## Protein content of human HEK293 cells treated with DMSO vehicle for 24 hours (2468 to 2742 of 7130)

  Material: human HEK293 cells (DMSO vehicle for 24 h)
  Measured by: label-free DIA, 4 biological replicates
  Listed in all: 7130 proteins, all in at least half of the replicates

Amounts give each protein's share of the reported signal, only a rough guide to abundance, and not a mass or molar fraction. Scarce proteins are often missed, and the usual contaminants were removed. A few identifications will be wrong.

{"gene": "TRMT6", "amount (ppm)": 63}
{"gene": "SCAMP2", "amount (ppm)": 63}
{"gene": "TMX3", "amount (ppm)": 63}
{"gene": "HSPB1", "amount (ppm)": 63}
{"gene": "FIP1L1", "amount (ppm)": 63}
{"gene": "IFT25", "amount (ppm)": 63}
{"gene": "BCL2L13", "amount (ppm)": 63}
{"gene": "WDR44", "amount (ppm)": 63}
{"gene": "TRDMT1", "amount (ppm)": 63}
{"gene": "SAP130", "amount (ppm)": 63}
{"gene": "NDUFV2", "amount (ppm)": 63}
{"gene": "TMX4", "amount (ppm)": 62}
{"gene": "QTRT2", "amount (ppm)": 62}
{"gene": "MOV10", "amount (ppm)": 62}
{"gene": "SYVN1", "amount (ppm)": 62}
{"gene": "AUP1", "amount (ppm)": 62}
{"gene": "C1orf122", "amount (ppm)": 62}
{"gene": "TFCP2", "amount (ppm)": 62}
{"gene": "SHMT1", "amount (ppm)": 62}
{"gene": "AP2A2", "amount (ppm)": 62}
{"gene": "ACSL4", "amount (ppm)": 62}
{"gene": "ARIH2", "amount (ppm)": 62}
{"gene": "PPP1R12A", "amount (ppm)": 62}
{"gene": "MAP1S", "amount (ppm)": 62}
{"gene": "PDK3", "amount (ppm)": 62}
{"gene": "SPC25", "amount (ppm)": 62}
{"gene": "GTF3C4", "amount (ppm)": 62}
{"gene": "CHMP3", "amount (ppm)": 62}
{"gene": "IAH1", "amount (ppm)": 62}
{"gene": "NCDN", "amount (ppm)": 62}
{"gene": "BICD2", "amount (ppm)": 62}
{"gene": "RAB11A", "amount (ppm)": 62}
{"gene": "MRPL50", "amount (ppm)": 62}
{"gene": "RBMS1", "amount (ppm)": 62}
{"gene": "RCOR1", "amount (ppm)": 62}
{"gene": "CIP2A", "amount (ppm)": 62}
{"gene": "NIPSNAP3B/NIPSNAP3A", "amount (ppm)": 62}
{"gene": "BLOC1S3", "amount (ppm)": 62}
{"gene": "SELENOO", "amount (ppm)": 62}
{"gene": "GBF1", "amount (ppm)": 62}
{"gene": "CDK12", "amount (ppm)": 62}
{"gene": "PC", "amount (ppm)": 61}
{"gene": "ADD3", "amount (ppm)": 61}
{"gene": "GLMN", "amount (ppm)": 61}
{"gene": "VPS18", "amount (ppm)": 61}
{"gene": "DHX36", "amount (ppm)": 61}
{"gene": "OCRL", "amount (ppm)": 61}
{"gene": "GPD1L", "amount (ppm)": 61}
{"gene": "TMEM214", "amount (ppm)": 61}
{"gene": "CAPZA2", "amount (ppm)": 61}
{"gene": "AAGAB", "amount (ppm)": 61}
{"gene": "PBK", "amount (ppm)": 61}
{"gene": "DNAJC10", "amount (ppm)": 61}
{"gene": "SNAP29", "amount (ppm)": 61}
{"gene": "TACC3", "amount (ppm)": 61}
{"gene": "FECH", "amount (ppm)": 61}
{"gene": "CDK5RAP3", "amount (ppm)": 61}
{"gene": "UTP20", "amount (ppm)": 61}
{"gene": "ZFPL1", "amount (ppm)": 61}
{"gene": "ZNF346", "amount (ppm)": 61}
{"gene": "CC2D1A", "amount (ppm)": 61}
{"gene": "NEFM", "amount (ppm)": 61}
{"gene": "B4GAT1", "amount (ppm)": 60}
{"gene": "CNOT10", "amount (ppm)": 60}
{"gene": "COQ6", "amount (ppm)": 60}
{"gene": "SNF8", "amount (ppm)": 60}
{"gene": "C9orf78", "amount (ppm)": 60}
{"gene": "GCA", "amount (ppm)": 60}
{"gene": "TUBGCP2", "amount (ppm)": 60}
{"gene": "GABPA", "amount (ppm)": 60}
{"gene": "IPO8", "amount (ppm)": 60}
{"gene": "TTF2", "amount (ppm)": 60}
{"gene": "CENPV", "amount (ppm)": 60}
{"gene": "PTGES2", "amount (ppm)": 60}
{"gene": "PPP1R2", "amount (ppm)": 60}
{"gene": "PAWR", "amount (ppm)": 60}
{"gene": "BCL10", "amount (ppm)": 60}
{"gene": "BPNT2", "amount (ppm)": 60}
{"gene": "NDUFB5", "amount (ppm)": 60}
{"gene": "FDX1", "amount (ppm)": 60}
{"gene": "NACC1", "amount (ppm)": 60}
{"gene": "WIPI2", "amount (ppm)": 60}
{"gene": "CHID1", "amount (ppm)": 60}
{"gene": "NUDCD3", "amount (ppm)": 60}
{"gene": "CFAP57", "amount (ppm)": 60}
{"gene": "MTARC1", "amount (ppm)": 60}
{"gene": "DNAJC11", "amount (ppm)": 59}
{"gene": "PLOD3", "amount (ppm)": 59}
{"gene": "PITPNA", "amount (ppm)": 59}
{"gene": "PIP4K2C", "amount (ppm)": 59}
{"gene": "DUSP9/DUSP7/DUSP6", "amount (ppm)": 59}
{"gene": "VASP", "amount (ppm)": 59}
{"gene": "CPSF1", "amount (ppm)": 59}
{"gene": "TRIP12", "amount (ppm)": 59}
{"gene": "GGPS1", "amount (ppm)": 59}
{"gene": "MRPL4", "amount (ppm)": 59}
{"gene": "LNPK", "amount (ppm)": 59}
{"gene": "HTRA3/HTRA2", "amount (ppm)": 59}
{"gene": "RELCH", "amount (ppm)": 59}
{"gene": "BMI1", "amount (ppm)": 59}
{"gene": "GLYR1", "amount (ppm)": 59}
{"gene": "RFX5", "amount (ppm)": 59}
{"gene": "ZMAT2", "amount (ppm)": 59}
{"gene": "SERPINB6", "amount (ppm)": 59}
{"gene": "BLMH", "amount (ppm)": 59}
{"gene": "EIF2B3", "amount (ppm)": 59}
{"gene": "NDC1", "amount (ppm)": 59}
{"gene": "YIPF4", "amount (ppm)": 59}
{"gene": "DIABLO", "amount (ppm)": 59}
{"gene": "EYA3", "amount (ppm)": 59}
{"gene": "DDX52", "amount (ppm)": 59}
{"gene": "CHMP4A", "amount (ppm)": 59}
{"gene": "TRAFD1", "amount (ppm)": 59}
{"gene": "METTL3", "amount (ppm)": 59}
{"gene": "KLC2", "amount (ppm)": 59}
{"gene": "CD9", "amount (ppm)": 59}
{"gene": "WDR3", "amount (ppm)": 59}
{"gene": "TBL3", "amount (ppm)": 59}
{"gene": "HDGFL3", "amount (ppm)": 59}
{"gene": "TRIM25", "amount (ppm)": 59}
{"gene": "ASH2L", "amount (ppm)": 59}
{"gene": "TOP2B", "amount (ppm)": 59}
{"gene": "GTPBP3", "amount (ppm)": 59}
{"gene": "SCRN3", "amount (ppm)": 58}
{"gene": "EIF2AK2", "amount (ppm)": 58}
{"gene": "MAIP1", "amount (ppm)": 58}
{"gene": "TTC5", "amount (ppm)": 58}
{"gene": "CCDC86", "amount (ppm)": 58}
{"gene": "POLR1D", "amount (ppm)": 58}
{"gene": "EZH1/EZH2", "amount (ppm)": 58}
{"gene": "CEP85", "amount (ppm)": 58}
{"gene": "SLC35A4", "amount (ppm)": 58}
{"gene": "LSM1", "amount (ppm)": 58}
{"gene": "GNB1L", "amount (ppm)": 58}
{"gene": "RFT1", "amount (ppm)": 58}
{"gene": "ISCU", "amount (ppm)": 58}
{"gene": "TBC1D24", "amount (ppm)": 58}
{"gene": "SEC24B", "amount (ppm)": 58}
{"gene": "ILK", "amount (ppm)": 58}
{"gene": "ZBTB10", "amount (ppm)": 58}
{"gene": "RPP38", "amount (ppm)": 58}
{"gene": "METTL1", "amount (ppm)": 58}
{"gene": "DPP9", "amount (ppm)": 58}
{"gene": "GPR107", "amount (ppm)": 58}
{"gene": "EMC3", "amount (ppm)": 58}
{"gene": "CUL2", "amount (ppm)": 58}
{"gene": "DDX41", "amount (ppm)": 58}
{"gene": "RIMOC1", "amount (ppm)": 58}
{"gene": "GATAD2B", "amount (ppm)": 58}
{"gene": "UBA5", "amount (ppm)": 58}
{"gene": "DHRS7B", "amount (ppm)": 58}
{"gene": "DHX37", "amount (ppm)": 58}
{"gene": "ZNF787", "amount (ppm)": 58}
{"gene": "MRPL55", "amount (ppm)": 58}
{"gene": "MFAP1", "amount (ppm)": 58}
{"gene": "RBM12B", "amount (ppm)": 58}
{"gene": "USP15", "amount (ppm)": 57}
{"gene": "TM9SF4", "amount (ppm)": 57}
{"gene": "CDC42EP1", "amount (ppm)": 57}
{"gene": "ALG6", "amount (ppm)": 57}
{"gene": "GLUL", "amount (ppm)": 57}
{"gene": "LZTFL1", "amount (ppm)": 57}
{"gene": "FLII", "amount (ppm)": 57}
{"gene": "UBXN7", "amount (ppm)": 57}
{"gene": "NUCB1", "amount (ppm)": 57}
{"gene": "NTMT1", "amount (ppm)": 57}
{"gene": "GALM", "amount (ppm)": 57}
{"gene": "EGLN1", "amount (ppm)": 57}
{"gene": "BABAM1", "amount (ppm)": 57}
{"gene": "TERF2", "amount (ppm)": 57}
{"gene": "SWAP70", "amount (ppm)": 57}
{"gene": "UGP2", "amount (ppm)": 57}
{"gene": "HCK/LYN", "amount (ppm)": 57}
{"gene": "RMDN1", "amount (ppm)": 57}
{"gene": "YIF1B", "amount (ppm)": 57}
{"gene": "FAHD1", "amount (ppm)": 57}
{"gene": "TES", "amount (ppm)": 57}
{"gene": "HIRIP3", "amount (ppm)": 57}
{"gene": "GSK3B", "amount (ppm)": 57}
{"gene": "SDF4", "amount (ppm)": 57}
{"gene": "TPPP", "amount (ppm)": 57}
{"gene": "KIF2C", "amount (ppm)": 57}
{"gene": "SH3GLB2", "amount (ppm)": 57}
{"gene": "TPX2", "amount (ppm)": 57}
{"gene": "CD47", "amount (ppm)": 57}
{"gene": "POTEJ/POTEE/POTEI/…", "amount (ppm)": 57}
{"gene": "EMSY", "amount (ppm)": 57}
{"gene": "ANAPC7", "amount (ppm)": 57}
{"gene": "HGS", "amount (ppm)": 57}
{"gene": "DHX29", "amount (ppm)": 57}
{"gene": "RPP14", "amount (ppm)": 57}
{"gene": "WDHD1", "amount (ppm)": 56}
{"gene": "DDX23", "amount (ppm)": 56}
{"gene": "RNF20", "amount (ppm)": 56}
{"gene": "SETD7", "amount (ppm)": 56}
{"gene": "PPWD1", "amount (ppm)": 56}
{"gene": "TXNDC9", "amount (ppm)": 56}
{"gene": "CDC45", "amount (ppm)": 56}
{"gene": "RBFOX2", "amount (ppm)": 56}
{"gene": "SENP8", "amount (ppm)": 56}
{"gene": "LGALSL", "amount (ppm)": 56}
{"gene": "ARHGAP40/HS3ST3A1/HS3ST3B1/…", "amount (ppm)": 56}
{"gene": "PPP2R5D", "amount (ppm)": 56}
{"gene": "IKBIP", "amount (ppm)": 56}
{"gene": "STXBP3", "amount (ppm)": 56}
{"gene": "POGZ", "amount (ppm)": 56}
{"gene": "TTC19", "amount (ppm)": 56}
{"gene": "ATP6V0A1", "amount (ppm)": 56}
{"gene": "PEX11B", "amount (ppm)": 56}
{"gene": "DDX59", "amount (ppm)": 56}
{"gene": "SCPEP1", "amount (ppm)": 56}
{"gene": "PLEC", "amount (ppm)": 56}
{"gene": "MTHFS", "amount (ppm)": 56}
{"gene": "HOOK1", "amount (ppm)": 56}
{"gene": "CKM", "amount (ppm)": 56}
{"gene": "TTC9C", "amount (ppm)": 56}
{"gene": "STRN", "amount (ppm)": 56}
{"gene": "GNAQ", "amount (ppm)": 56}
{"gene": "UQCC1", "amount (ppm)": 56}
{"gene": "UBQLN2", "amount (ppm)": 56}
{"gene": "ORC5", "amount (ppm)": 56}
{"gene": "FNTA", "amount (ppm)": 56}
{"gene": "STX4", "amount (ppm)": 56}
{"gene": "XRCC4", "amount (ppm)": 56}
{"gene": "FNDC3A", "amount (ppm)": 56}
{"gene": "RAB23", "amount (ppm)": 56}
{"gene": "FTH1", "amount (ppm)": 56}
{"gene": "AS3MT", "amount (ppm)": 56}
{"gene": "TRIM33", "amount (ppm)": 56}
{"gene": "NEMF", "amount (ppm)": 56}
{"gene": "OTULIN", "amount (ppm)": 56}
{"gene": "PSMG3", "amount (ppm)": 56}
{"gene": "THADA", "amount (ppm)": 56}
{"gene": "GYG1", "amount (ppm)": 55}
{"gene": "TP53BP2", "amount (ppm)": 55}
{"gene": "LIPA", "amount (ppm)": 55}
{"gene": "MAX", "amount (ppm)": 55}
{"gene": "TOR1AIP2", "amount (ppm)": 55}
{"gene": "P4HA1", "amount (ppm)": 55}
{"gene": "RPIA", "amount (ppm)": 55}
{"gene": "FLT4", "amount (ppm)": 55}
{"gene": "MT-CYB", "amount (ppm)": 55}
{"gene": "WDR36", "amount (ppm)": 55}
{"gene": "EEFSEC", "amount (ppm)": 55}
{"gene": "POLR1G", "amount (ppm)": 55}
{"gene": "SIN3A", "amount (ppm)": 55}
{"gene": "ECI2", "amount (ppm)": 55}
{"gene": "CDCA8", "amount (ppm)": 55}
{"gene": "TMUB1", "amount (ppm)": 55}
{"gene": "POP1", "amount (ppm)": 55}
{"gene": "CREG1", "amount (ppm)": 55}
{"gene": "DDX51", "amount (ppm)": 55}
{"gene": "TRMT1", "amount (ppm)": 55}
{"gene": "RRAS2", "amount (ppm)": 55}
{"gene": "SEPTIN6", "amount (ppm)": 55}
{"gene": "RPS19BP1", "amount (ppm)": 55}
{"gene": "TMEM126A", "amount (ppm)": 55}
{"gene": "ZNF598", "amount (ppm)": 55}
{"gene": "RGS10", "amount (ppm)": 55}
{"gene": "LCMT1", "amount (ppm)": 55}
{"gene": "VPS36", "amount (ppm)": 55}
{"gene": "SLTM", "amount (ppm)": 55}
{"gene": "FNBP1", "amount (ppm)": 55}
{"gene": "NELFB", "amount (ppm)": 55}
{"gene": "RPRD2", "amount (ppm)": 55}
{"gene": "ALG1", "amount (ppm)": 55}
{"gene": "NOTCH2", "amount (ppm)": 55}
{"gene": "TPM1", "amount (ppm)": 55}
{"gene": "CKS1B", "amount (ppm)": 55}
{"gene": "STEEP1", "amount (ppm)": 55}
{"gene": "NIF3L1", "amount (ppm)": 55}
{"gene": "SATB2", "amount (ppm)": 55}
{"gene": "HSPA13", "amount (ppm)": 55}
{"gene": "SLC6A15", "amount (ppm)": 54}
{"gene": "PDS5B", "amount (ppm)": 54}